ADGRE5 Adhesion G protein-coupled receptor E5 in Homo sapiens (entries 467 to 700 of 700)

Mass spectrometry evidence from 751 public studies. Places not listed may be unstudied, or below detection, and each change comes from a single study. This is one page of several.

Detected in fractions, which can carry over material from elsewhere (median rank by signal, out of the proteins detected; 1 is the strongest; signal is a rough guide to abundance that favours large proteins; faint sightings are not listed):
- carotid atherosclerotic plaque, extracellular vesicles: rank 200 of 980 (2 studies, 180 to 210)
- HT-1197 cells, amyloid fraction: rank 250 of 1500 (1 study)
- MDA-MB-231 cells, mitochondria: rank 310 of 2100 (1 study)
- A3.01 cells, extracellular vesicles: rank 190 of 770 (1 study)
- RS4;11 cells, cell surface: rank 370 of 2600 (1 study)
- SK-N-AS cells, plasma membrane: rank 470 of 4400 (1 study)
- CD8+ T cells, extracellular vesicles: rank 170 of 580 (1 study)
- Expi293F cells, extracellular vesicles: rank 400 of 2900 (1 study)
- myoblasts, membranes: rank 420 of 3000 (1 study)
- pancreatic cancer cell lines, cell surface: rank 490 of 3600 (1 study)
- PANC-1 cells, culture medium: rank 440 of 2800 (1 study)
- fibroblasts, organelles: rank 720 of 6700 (1 study)
- SW480 cells, extracellular vesicles: rank 370 of 1600 (2 studies, 320 to 410)
- metastatic melanoma tissue, extracellular vesicles: rank 730 of 6000 (1 study)
- glioblastoma cells, mitochondria-associated membranes: rank 830 of 7500 (1 study)
- aorta, whole extract: rank 440 of 2000 (1 study)
- fibroblasts, organelles (Homo sapiens with Murine respirovirus): rank 820 of 6700 (1 study)
- MRC-5 cells, membranes: rank 530 of 2800 (1 study)
- SHEP21N cells, membranes: rank 590 of 3200 (1 study)
- A549 cells, early endosomes (Homo sapiens with Influenza A virus): rank 890 of 7400 (1 study)
- P493-6 cells, membranes: rank 550 of 2700 (1 study)
- PNT2 cells, membranes: rank 620 of 3000 (1 study)
- COLO 205 cells, extracellular vesicles: rank 520 of 2100 (1 study)
- PC-3 cells, membranes: rank 790 of 4600 (1 study)
- ascites, extracellular vesicles: rank 640 of 2900 (1 study)
- A549 cells, late endosomes (Homo sapiens with Influenza A virus): rank 1000 of 7200 (1 study)
- L363 cells, cell surface: rank 670 of 3000 (1 study)
- MDA-MB-231 cells, membranes: rank 820 of 4300 (1 study)
- trophectoderm stem cells, extracellular vesicles: rank 620 of 2300 (1 study)
- vascular smooth muscle cells, extracellular vesicles: rank 860 of 3900 (1 study)
- HT-29 cells, extracellular vesicles: rank 670 of 2300 (1 study)
- HEK293T cells, extracellular vesicles: rank 910 of 4200 (1 study)
- MDA-MB-231 cells, nucleus: rank 960 of 4600 (1 study)
- Jurkat cells, extracellular vesicles: rank 1100 of 4600 (1 study)
- MDA-MB-231 cells, culture medium: rank 880 of 3000 (1 study)
- NBL-S cells, plasma membrane: rank 1200 of 4800 (1 study)
- U2OS cells, mitochondrial membranes: rank 1100 of 3600 (1 study)
- NLF cells, plasma membrane: rank 1200 of 4300 (1 study)
- fibroblasts, nucleus (Homo sapiens with Murine respirovirus): rank 1500 of 6600 (1 study)
- fibroblasts, nucleus: rank 1500 of 6600 (1 study)
- HCT116 cells, nucleus: rank 1400 of 4700 (1 study)
- rhabdomyosarcoma cells, membranes: rank 1300 of 4500 (1 study)

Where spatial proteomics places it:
- plasma membrane: MRC-5 cells, fibroblasts, HFFF2 cells, U2OS cells, SGBS preadipocytes, CFBE41o- cells, A549 cells

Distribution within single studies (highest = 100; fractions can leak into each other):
- prostate cancer cell lines 100, central nervous system cancer cell lines 77, large intestine cancer cell lines 67, urinary tract cancer cells 67, down to endometrium cancer cell lines 24
- hCMEC/D3 cells plasma membrane 100, hCMEC/D3 cells crude membranes 51, HBMEC/ciB cells crude membranes 12, HBMEC/ciB cells plasma membrane 10
- HCC1937 cells 100, HCC70 cells 99, SK-BR-3 cells 58, HCC1954 cells 52, down to HCC1187 cells 31
- HCC38 cells 100, HCC1143 cells 100, SUM149PT cells 84, BT-20 cells 75, down to CAL-51 cells 33
- MDA-MB-231 cells 100, HCC1937 cells 89, MDA-MB-468 cells 47, HCC2157 cells 45, down to MDA-MB-453 cells 31
- Kupffer cells 100, hepatic stellate cells 11, liver sinusoidal endothelial cells 2
- A-498 cells 100, Caki-2 cells 98, Caki-1 cells 22, ACHN cells 13
- TOM-1 cells cell surface 100, SUP-B15 cells cell surface 29, BV-173 cells cell surface 26, EBV B lymphoblastoid cells cell surface 21, down to RS4;11 cells cell surface 3
- MV4-11 cells 100, MOLM-13 cells 83, KG-1a cells 81, ML-2 cells 66, down to HEL92.1.7 cells 2
- RPMI-7951 cells 100, A375 cells 40, SK-MEL-3 cells 38, SH-4 cells 18, down to SK-MEL-1 cells 8
- SU.86.86 cells 100, KYSE-270 cells 97, TT cells 1
- fractions of trophectoderm stem cells: extracellular vesicles 100, nanovesicles 14, whole 5
- U2OS cells 100, HCT116 cells 98, RPE1 cells 58, HEK293T cells 15
- SNU-387 cells 100, PH5CH hepatocytes 29, HuH-1 cells 24, PLC/PRF/5 cells 23, down to HepG2 cells 2
- NCI-H1975 cells 100, NCI-H2030 cells 47, LPS141 cells 41, BLM cells 39, down to MCF7 cells 6
- AsPC-1 cells 100, Panc 10.05 cells 60, MIA PaCa-2 cells 25, PANC-1 cells 24, down to HPAC cells 12
- SNU-387 cells 100, PH5CH cells 29, PH5CM-LTb1 cells 29, HuH-1 cells 24, down to HepG2 cells 2
- NCI-H1975 cells culture medium 100, NCI-H23 cells culture medium 37, NCI-H1437 cells culture medium 29
- GIN31 cells 100, GIN8 cells 30, astrocytes 14, GIN28 cells 7
- GIN31 cells membranes 100, GIN8 cells membranes 52, astrocytes membranes 13, GIN28 cells membranes 9
- NOMO-1 cells 100, K562 cells 21, MOLM-16 cells 12
- MDA-MB-231 cells 100, MCF10A cells 6, BT-549 cells 3
- fractions of MDA-MB-231 cells: motile vesicles 100, large extracellular vesicles 96, blebbisomes 66, small extracellular vesicles 45

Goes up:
- gemcitabine plus JNK-IN-8 vs gemcitabine alone [human A375 melanoma cells]: 1.5× (n=3)
- vemurafenib (24 h) vs untreated [human A375 melanoma cells]: 1.7× (n=3)
- doxycycline-induced EWSR1-FLI1 knockdown vs untreated [human A673 Ewing sarcoma cells with doxycycline-inducible EWSR1-FLI1 shRNA]: 1.7× (n=3)
- osteogenic induction for 14 days vs growth medium (day 0), mock control cells [human ASC/TERT1 adipose-derived mesenchymal stem cells carrying an empty vector]: 4.6× (n=3)
- osteogenic induction for 14 days vs growth medium (day 0), control shRNA cells [human ASC/TERT1 adipose-derived mesenchymal stem cells carrying a control shRNA vector]: 2.6× (n=3)
- EBV infection (28 days) vs uninfected [primary B cells isolated from human peripheral blood and cultured]: 1.3× (n=3)
- 24 h after induction vs uninduced, both DMSO vehicle [chromatin fraction of human BLaER1 cells]: 2.4× (n=3)
- 7 days storage vs immediate processing, citrate tube [large extracellular vesicles isolated from blood plasma of healthy adults]: quantified only in Citrate 7 d (n=3)
- alpha variant SARS-CoV-2 (7 days) vs not infected [human Calu-3 lung adenocarcinoma cells]: 1.4× (n=3)
- FBL knockdown vs scrambled control, 96 h [cultured human cells]: 1.5× (n=3)
- STM METTL3 inhibitor vs DMSO [cultured human cells]: 1.5× (n=4)
- embryoid body differentiation vs undifferentiated stem cells [embryoid bodies differentiated from human HS980 embryonic stem cells vs human HS980 embryonic stem cells]: 1.3× (n=3)
- Barrett's esophagus vs normal esophagus [esophageal biopsies from humans]: 2.5× (n=5)
- chloroquine vs untreated [human Hap1 cells]: 2.2× (n=2)
- chloroquine vs untreated, both DDI2 knockout [human Hap1 cells]: 1.9× (n=2)
- hypoxia (1% O2, 1 week) vs normoxia (21% O2) [human HEK293 wild-type cells]: 1.7× (n=3)
- HCMV infection (48 h) vs mock, in wild-type cells [human HFF-1 foreskin fibroblasts]: 2.5× (n=4)
- HCMV infection (72 h) vs mock, in wild-type cells [human HFF-1 foreskin fibroblasts]: 2.2× (n=4)
- HCMV infection (48 h) vs mock, in ZAP knockout cells [human HFF-1 foreskin fibroblasts]: 1.5× (n=4)
- HCMV infection (72 h) vs mock, in ZAP knockout cells [human HFF-1 foreskin fibroblasts]: 2.9× (n=4)
- iPSC-derived endothelial cells (day 21) vs undifferentiated iPSCs [human iPSC-derived endothelial cells vs human induced pluripotent stem cells]: quantified only in iEC (n=3)
- basal-out suspension culture vs Matrigel culture, both in differentiation medium for 6 days [human jejunal enteroids derived from adult stem cells]: 1.8× (n=4)
- pitavastatin (24 h) vs DMSO, in BRAF-inhibitor resistant cells [human K029A melanoma cells]: 1.4× (n=3)
- chronic BRAF-inhibitor resistant vs parental, both DMSO-treated [human K029A melanoma cells]: 2.9× (n=3)
- CDS2 knockout vs control sgRNA [human K562 leukemia cells]: 1.5× (n=4)
- ATP6V1E1 knockdown vs non-targeting control [lysosomes isolated by Lyso-IP from human K562 CRISPRi cells (total lysosomal extract)]: 2.3× (n=3)
- day 34 vs day 22 of differentiation [kidney organoids differentiated from human induced pluripotent stem cells]: 7.3× (n=3)
- lymphocyte-rich hepatocellular carcinoma vs adjacent normal tissue [formalin-fixed paraffin-embedded liver tissue from patients with hepatocellular carcinoma]: 2× (n=13)
- severe alcohol-related hepatitis vs healthy liver [RIPA-soluble protein fraction of human liver tissue]: 2.9× (n=11)
- autoimmune hepatitis vs metabolic dysfunction-associated steatotic liver disease [liver tissue of adults]: 1.6× (n=15)
- LNCaP prostate cancer cells vs benign RWPE-1 cells, both in MEM [human LNCaP prostate cancer cells vs human RWPE-1 benign prostate epithelial cells]: 1.7× (n=3)
- doxycycline-induced expanded PABPN1 (Ala16) vs vehicle [cytosolic fraction of human MB135 myoblasts with inducible PABPN1 Ala16]: 1.5× (n=3)
- co-culture with neural progenitor cells vs spheroids alone [human MCF-7 breast cancer cells FACS-sorted from 3D spheroids]: 2.1× (n=4)
- ruxolitinib vs untreated, both in hypoxia (1% O2) [mitochondria isolated from human MCF-7 cells]: 1.7×
- PLXNB2 siRNA knockdown vs control siRNA, both as clusters [human MDA-MB-231 breast cancer cells]: 1.5× (n=3)
- MDA-MB-231 triple-negative breast cancer cells vs non-tumorigenic MCF-10A cells [human MDA-MB-231 breast cancer cells vs human MCF-10A breast epithelial cells]: 18× (n=9)
- M1 polarization (LPS + IFN-gamma) vs M2 polarization (IL-4 + IL-13) [in vitro polarized macrophages derived from blood monocytes of healthy donors]: 2.2× (n=3)
- CAF-induced MDSC vs immature dendritic cells [monocyte-derived myeloid cells from healthy human blood donors]: 3.5× (n=3)
- EZH2 inhibitor vs DMSO [human OCI-Ly18 diffuse large B cell lymphoma cells]: 4.6× (n=4)
- DOT1L inhibitor plus EZH2 inhibitor vs DMSO [human OCI-Ly18 diffuse large B cell lymphoma cells]: 3.8× (n=4)
- DOT1L inhibitor plus EZH2 inhibitor vs DMSO [human OCI-Ly8 diffuse large B cell lymphoma cells]: 1.7× (n=4)
- PRLX-93936 (500 nM, 10 h) vs DMSO [human PANC-1 pancreatic cancer cells]: 1.6× (n=3)
- pancreatic ductal adenocarcinoma vs normal [formalin-fixed paraffin-embedded pancreas tissue from people]: 2.9× (n=9)
- 500 nM brequinar (7 days) vs DMSO [human PaTu-8902 pancreatic cancer cells]: 1.4× (n=3)
- PC3 prostate cancer cells vs benign RWPE-1 cells, both in MEM [human PC3 prostate cancer cells vs human RWPE-1 benign prostate epithelial cells]: 11× (n=3)
- signet ring carcinoma cells vs non-cancerous epithelial cells [laser-microdissected cells from formalin-fixed prostate tissue of a patient with signet ring cell carcinoma]: 6× (n=3)
- CTCF degradation by IAA (48 h) vs untreated [human SEM B-cell acute lymphoblastic leukemia cells carrying an auxin-inducible degron on CTCF]: 1.5× (n=3)
- 10 µM TBBPA vs DMSO (8 days) [in vitro differentiated human SGBS adipocytes]: 1.9× (n=4)
- 2 days after wounding vs 1 day after wounding [full-thickness skin biopsies from leg wounds of healthy older adults]: 1.3× (n=14)
- 500 nM decitabine vs untreated [human SKOV3-IP1 ovarian cancer cells]: 2.4× (n=3)
- MZ1-resistant vs parental [human SUM159 breast cancer cells]: 1.8× (n=4)
- MVA infection (12 h) vs mock-infected (12 h) [PMA-differentiated human THP-1 macrophages]: 1.5× (n=2)
- MVA infection with cytosine arabinoside (12 h) vs mock-infected (12 h) [PMA-differentiated human THP-1 macrophages]: 1.4× (n=2)
- PMA-differentiated M0 macrophages vs undifferentiated THP-1 monocytes [PMA-differentiated human THP-1 macrophages vs human THP-1 cells]: 3.9× (n=3)

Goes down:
- adrenocortical tumour vs normal adrenal tissue [adrenal gland tissue from children]: 1.9× (n=32)
- about 26 weeks vs about 20 weeks of gestation [albumin-depleted amniotic fluid from pregnant women]: 1.6× (n=7)
- about 31-33 weeks vs about 20 weeks of gestation [albumin-depleted amniotic fluid from pregnant women]: 1.9× (n=7)
- covalent PIN1 inhibitor CL41 vs DMSO [cultured human cells]: 1.5× (n=2)
- Torin plus CK2 inhibitor vs Torin alone [cultured human cells (FamC set)]: 1.3× (n=4)
- Torin plus ATR inhibitor vs Torin alone [cultured human cells (FamC set)]: 1.3× (n=4)
- TGFB1 (10 ng/mL, 48 h) vs untreated [human HCCLM3 hepatocellular carcinoma cells]: 2.3× (n=3)
- indisulam (24 h) vs DMSO [human HCT116 cells]: 1.7× (n=6)
- YME1L siRNA vs control siRNA, in wild type [mitochondria isolated from human HEK293 cells]: 2× (n=3)
- TSPAN2 overexpression vs CD63 overexpression [extracellular vesicles from human HEK-293T cells]: 1.5× (n=3)
- MG132 vs DMSO in complete medium [human HEK293T cells]: 1.6× (n=4)
- MLN4924 vs DMSO in complete medium [human HEK293T cells]: 1.5× (n=4)
- MG132 vs DMSO in cysteine-free medium [human HEK293T cells]: 1.9× (n=4)
- MLN4924 vs DMSO in cysteine-free medium [human HEK293T cells]: 1.5× (n=4)
- MARCHF6 knockout vs non-targeting control [human HEK293T cells]: 1.4× (n=3)
- iPSC 201B7 vs parental dermal fibroblasts [human induced pluripotent stem cells 201B7 vs human dermal fibroblasts HDF1388 in culture]: 39× (n=3)
- passage 0 vs day 17 of differentiation [human induced pluripotent stem cells differentiated into keratinocytes in culture]: 1.6× (n=5)
- 1000 nM PTN vs untreated [human iPSC-derived microglia-like cells]: 1.5× (n=4)
- apical-out suspension culture vs Matrigel culture, both in differentiation medium for 6 days [human jejunal enteroids derived from adult stem cells]: 12× (n=4)
- pitavastatin plus GGPP vs pitavastatin alone, in BRAF-inhibitor resistant cells [human K029A melanoma cells]: 1.4× (n=3)
- differentiation day 1 (24 h) vs proliferating myoblasts (day -1) [immortalized human KM155C25 skeletal muscle satellite cells]: 1.6× (n=3)
- differentiation day 2 (48 h) vs proliferating myoblasts (day -1) [immortalized human KM155C25 skeletal muscle satellite cells]: 1.5× (n=3)
- lung adenocarcinoma vs matched adjacent normal lung [surgically resected lung tissue from lung adenocarcinoma patients]: 3.3× (n=22)
- TGF-β1 vs untreated [human LX-2 hepatic stellate cell line lysates]: 2× (n=6)
- long-term estrogen-deprived (LTED) vs parental, both serum-starved and unstimulated [human MCF7 breast cancer cells]: 2.5× (n=3)
- long-term estrogen-deprived (LTED) cells in their own estrogen-free medium vs parental cells in normal medium [human MCF7 breast cancer cells]: 2.5× (n=3)
- tamoxifen-resistant (TAMR) cells with 4-hydroxytamoxifen vs parental cells in normal medium [human MCF7 breast cancer cells]: 1.5× (n=3)
- long-term estrogen deprivation vs parental regular medium [human MCF7 breast cancer cells]: 2× (n=3)
- CPYPP (10 µM, 24 h) vs untreated [human MDA-MB-435 cells]: 1.7× (n=2)
- M2a (M-CSF, then IL-4 and IL-13) vs M1 (GM-CSF, then LPS and IFN-γ) [primary human monocyte-derived macrophages differentiated in vitro from blood CD14+ monocytes]: 2.7× (n=4)
- M2c (M-CSF, then IL-10) vs M1 (GM-CSF, then LPS and IFN-γ) [primary human monocyte-derived macrophages differentiated in vitro from blood CD14+ monocytes]: 3× (n=4)
- 3 nM carfilzomib (16 h) vs DMSO [human OPM2 multiple myeloma cells]: 1.4× (n=3)
- sotorasib plus JWJ-01-306 vs sotorasib alone (5 days) [human pancreatic ductal adenocarcinoma cells]: 1.6× (n=3)
- doxycycline-induced EWSR1-FLI1 knockdown vs untreated [human RD-ES Ewing sarcoma cells with doxycycline-inducible EWSR1-FLI1 shRNA]: 1.8× (n=3)
- day 3 vs day 0 of neuronal induction, 2D culture [human ReNcell neural stem cells differentiated into neurons]: 2.5× (n=2)
- day 8 vs day 0 of neuronal induction, 2D culture [human ReNcell neural stem cells differentiated into neurons]: 3.1× (n=2)
- day 3 vs day 0 of neuronal induction, 3D culture [human ReNcell neural stem cells differentiated into neurons]: 2.4× (n=2)
- day 8 vs day 0 of neuronal induction, 3D culture [human ReNcell neural stem cells differentiated into neurons]: 1.7× (n=2)
- day 18 vs day 0 of neuronal induction, 3D culture [human ReNcell neural stem cells differentiated into neurons]: 1.5× (n=2)
- 10 µM TBBPS vs DMSO (4 days) [in vitro differentiated human SGBS adipocytes]: 2.2× (n=4)
- differentiated vs undifferentiated, wild type [human SH-SY5Y neuroblastoma cells]: quantified only in Undiff WT (n=3)

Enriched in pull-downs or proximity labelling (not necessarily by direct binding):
- UV-crosslinked biotinylated lipid pull-down (light channel) vs non-irradiated control [lipid pull-downs from human A549 cells fed with photoactivatable clickable sphingosine]: 3.3× (n=3)
- UV-crosslinked biotinylated lipid pull-down (heavy channel) vs non-irradiated control [lipid pull-downs from human A549 cells fed with photoactivatable clickable sphingosine]: 6.9× (n=3)
- HA-SARS-CoV-2 ORF3 pull-down vs control pull-down [anti-HA pull-downs from human A549 cells expressing HA-tagged viral proteins]: quantified only in SARS2 ORF3 (n=4)
- FLAG-PLIN5 pull-down vs FLAG-β-Gal pull-down [anti-FLAG pull-downs from human AC16 cardiomyocytes]: quantified only in PLIN5 wt IP (n=3)
- 2E7 antibody pull-down vs control IgG pull-down, both with in situ crosslinking [antibody pull-downs from live cultured human cells]: quantified only in 2E7 crosslinked (n=2)
- 45S rRNA FISH+ labeling vs control [streptavidin pull-downs of biotinylated proteins from fixed human cultured cells]: 4× (n=3)
- x-alk-IAA probe with UV vs without UV [neutravidin pull-downs of clicked probe-labeled proteins from human epithelial cancer cells]: quantified only in x-alk-IAA UV (n=4)
- RPAP3 BioID vs EGFP BioID, with FBS [streptavidin pull-downs of BioID-labelled proteins from human Flp-In T-REx 293 cells]: quantified only in RPAP3 FBS (n=3)
- biotinylated glycoproteins vs non-biotinylated background, parental cells [cell surface of human 293T cells]: 430× (n=4)
- biotinylated glycoproteins vs non-biotinylated background, TECPR2 mutant cells [cell surface of human 293T cells]: 440× (n=4)
- PRICKLE2 miniTurboID vs miniTurboID alone [streptavidin pull-downs of biotinylated proteins from human HEK293 T-REx cells expressing miniTurboID-V5]: 3.1× (n=5)
- PRICKLE3 miniTurboID vs miniTurboID alone [streptavidin pull-downs of biotinylated proteins from human HEK293 T-REx cells expressing miniTurboID-V5]: 3.1× (n=5)
- Flag-UBL3 pull-down vs Flag-UBL3 C113/114A mutant pull-down [anti-FLAG pull-downs from human MDA-MB-231 cells]: 7.8× (n=3)
- ZDHHC20(Y181G) vs wild-type ZDHHC20, both labelled with 18-Bz probe [probe-labelled, click-enriched proteins from human MDA-MB-231 cells overexpressing ZDHHC20]: quantified only in Y181G mutant (n=4)
- TLR7 probe vs IgG control [streptavidin pull-downs of cell-surface proximity-labelled human MEL562 melanoma cells]: 9.9× (n=3)
- galectin-9 IP vs isotype IgG IP [anti-galectin-9 immunoprecipitates from human monocyte-derived dendritic cells vs anti-IgG isotype control immunoprecipitates from human monocyte-derived dendritic cells]: quantified only in Gal9 IP (n=3)
- Ac4GalNAz-labelled pull-down vs vehicle (DMSO) pull-down [streptavidin pull-downs of newly synthesized extracellular matrix proteins from human NCI-H358 lung carcinoma cell tumoroids]: quantified only in tumoroid Ac4GalNAz (n=4)
- ZDHHC20(Y181G) vs wild-type ZDHHC20, both labelled with 18-Bz probe [probe-labelled, click-enriched proteins from human PANC-1 cells overexpressing ZDHHC20]: 5.2× (n=4)
- surface biotinylation pull-down vs non-biotinylated control [KMT2A-rearranged B-cell precursor acute lymphoblastic leukemia patient-derived xenograft cells isolated from spleens of NSG mice]: quantified only in Biotinylated (n=11)
- basolateral biotinylated pull-down vs non-biotinylated background [NeutrAvidin pull-downs from polarized human T84 cell monolayers on transwell inserts]: 23× (n=4)
- biotin-labelled surface pull-down vs no-biotin control [surface-biotinylated proteins from human U-87 MG glioblastoma cells]: quantified only in U87 biotin (n=3)
- surface-biotinylated capture vs control capture, hypoxia [streptavidin pull-downs from human U87MG glioma cells]: 16× (n=3)
- endocytosed biotinylated capture vs control capture, hypoxia [streptavidin pull-downs from human U87MG glioma cells]: 12× (n=3)

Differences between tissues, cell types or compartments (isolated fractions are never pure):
- anion exchange late peak vs protein extract [guanidine-HCl extracts of thoracic aortic aneurysm tissue from patients]: 4.2× lower (n=4)
- heparin cation exchange peak vs protein extract [guanidine-HCl extracts of thoracic aortic aneurysm tissue from patients]: 7.2× lower (n=4)
- P1 subpopulation vs unfractionated bulk sEVs [Homo sapiens cardiac progenitor cells extracellular vesicles]: 3.1× higher (n=4)
- P2 subpopulation vs unfractionated bulk sEVs [Homo sapiens cardiac progenitor cells extracellular vesicles]: 2.1× higher (n=4)
- P1 vs P2 subpopulation [small extracellular vesicles from human cardiac progenitor cell cultures, SEC-separated]: 1.6× higher (n=4)
- P3 vs P2 subpopulation [small extracellular vesicles from human cardiac progenitor cell cultures, SEC-separated]: 3.1× lower (n=4)
- membrane/organelle fraction vs cytosol, resting cells [Homo sapiens CD4+ T cells]: 2.6× higher (n=3)
- exomeres vs extracellular vesicle pellet, 2D culture [conditioned medium of human DiFi colorectal cancer cells]: 22× lower (n=3)
- supermeres vs extracellular vesicle pellet, 2D culture [conditioned medium of human DiFi colorectal cancer cells]: quantified only in EV pellet 2D (n=3)
- exomeres vs extracellular vesicle pellet, 3D culture [conditioned medium of human DiFi colorectal cancer cells]: quantified only in EV pellet 3D (n=3)
- supermeres vs extracellular vesicle pellet, 3D culture [conditioned medium of human DiFi colorectal cancer cells]: 9.3× lower (n=3)
- non-vesicular fraction vs small EVs [conditioned medium of human DiFi colorectal cancer cells grown in a 3D hollow-fiber bioreactor]: quantified only in Small EVs (n=4)
- fibroblasts vs embryonic stem cells [Homo sapiens]: 6.6× higher (n=3)
- HBMEC/ciB vs hCMEC/D3 plasma membrane [Homo sapiens plasma membrane]: 8.6× lower (n=3)
- plasma membrane vs crude membrane in hCMEC/D3 cells [Homo sapiens hCMEC/D3 cells]: 1.8× higher (n=3)
- immortalized HCMEC/D3 cells vs primary HBMVEC [Homo sapiens]: 7.1× higher (n=3)
- hepatic stellate cells vs hepatocytes [Homo sapiens]: quantified only in Stellate cells (n=3)
- HepG2 cells vs PH5CH hepatocytes [Homo sapiens]: 12× lower (n=3)
- HLE cells vs PH5CH hepatocytes [Homo sapiens]: 9.1× lower (n=3)
- 30,000 g pellet vs 10,000 g pellet [extracellular vesicles from conditioned medium of human Jurkat cells]: 1.6× higher (n=3)
- 100,000 g pellet vs 10,000 g pellet [extracellular vesicles from conditioned medium of human Jurkat cells]: 2× higher (n=3)
- low-density vs normal-density neutrophils, both from G-CSF-treated donors [Homo sapiens]: 2.1× lower (n=6)
- MoVes vs small EVs [extracellular vesicles from human MDA-MB-231 breast cancer cells]: 2.3× higher (n=3)
- PC3 vs 22RV1 cells, both vehicle controls in full medium [Homo sapiens]: 2.8× higher (n=2)
- RS4;11 B-ALL cells vs EBV B lymphoblastoid cells [Homo sapiens cell surface]: 6.6× lower (n=3)
- small extracellular vesicles vs cell lysate [human SW620 colorectal cancer cells]: quantified only in SW620 sEV (n=3)
- large extracellular vesicles vs cell lysate [human SW620 colorectal cancer cells]: quantified only in SW620 lEV (n=3)
- small membrane-bound remnants vs cell lysate [human SW620 colorectal cancer cells]: quantified only in SW620 sMB-R (n=3)
- extracellular vesicles vs whole cell lysate [Homo sapiens trophectoderm stem cells]: 20× higher (n=6)

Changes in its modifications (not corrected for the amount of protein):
- S818 phosphorylation (P48960): 10% serum (10 min) vs untreated [human DLD-1 cells]: 17× higher (n=4)
- S818 phosphorylation (P48960): DYRK1B-SFB overexpression (doxycycline, 36 h) vs DYRK1B control line [human RPE1 epithelial cells]: 2.1× higher (n=2)
- S831 phosphorylation (P48960): 10% serum (10 min) vs untreated [human cardiac myocytes (HCM) in culture]: 1.7× higher (n=4)
- S831 phosphorylation (P48960): 10% serum (10 min) vs untreated [human DLD-1 cells]: 5.7× higher (n=4)
- S831 phosphorylation (P48960): MRTX1257 (72 h) vs DMSO [human NCI-H358 lung cancer cells]: 1.9× lower (n=4)
- S831 phosphorylation (P48960): 10% serum (10 min) vs untreated [human HaCaT cells]: 7.6× higher (n=4)
- S831 phosphorylation (P48960): activation for 15 min vs unstimulated [human Jurkat T cells]: 2.6× higher (n=3)
- S831 phosphorylation (P48960): activation for 6 h vs unstimulated [human Jurkat T cells]: 2.4× higher (n=3)
- S831 phosphorylation (P48960): 10% serum (10 min) vs untreated [human MIA PaCa-2 cells]: 2× higher (n=4)
- S831 phosphorylation (P48960): 10% serum (10 min) vs untreated [human ML-1 cells]: 2.2× higher (n=4)
- S831 phosphorylation (P48960): M2a (M-CSF, then IL-4 and IL-13) vs M1 (GM-CSF, then LPS and IFN-γ) [primary human monocyte-derived macrophages differentiated in vitro from blood CD14+ monocytes]: 5.1× lower (n=4)
- S831 phosphorylation (P48960): cisplatin for 24 h vs untreated, V5 control cells [human OVCAR5 ovarian cancer cells]: 2.2× lower (n=4)
- S831 phosphorylation (P48960): cisplatin for 24 h vs untreated, V5-CT45 cells [human OVCAR5 ovarian cancer cells]: 2.6× lower (n=4)
- S831 phosphorylation (P48960): SCF (30 min) vs untreated [human skin-derived mast cells cultured from skin]: 1.8× higher (n=3)
- S831 phosphorylation (P48960): SCF (8 min) vs untreated [human skin-derived mast cells cultured from skin]: 9.4× higher (n=3)
- S831 phosphorylation (P48960): SCF (30 min) vs untreated [human skin-derived mast cells cultured from foreskin tissue]: 1.8× higher (n=3)
- S831 phosphorylation (P48960): additional 10% serum (10 min) vs untreated [human SU-DHL-4 cells]: 1.8× lower (n=4)
- S831 phosphorylation (P48960): LB-100 (4 µM, 12 h) vs untreated [human SW-480 colorectal adenocarcinoma cells]: 2.2× higher (n=4)
- S831 phosphorylation (P48960): MRTX1257 (24 h) vs DMSO [human SW837 colorectal cancer cells]: 1.8× lower (n=4)
- S831 phosphorylation (P48960): 100 nM trametinib (2 h) vs DMSO [human WM239a melanoma cells stably transfected with empty vector]: 4.2× lower (n=4)
- T820 phosphorylation (P48960): 10% serum (10 min) vs untreated [human cardiac myocytes (HCM) in culture]: 28× lower (n=4)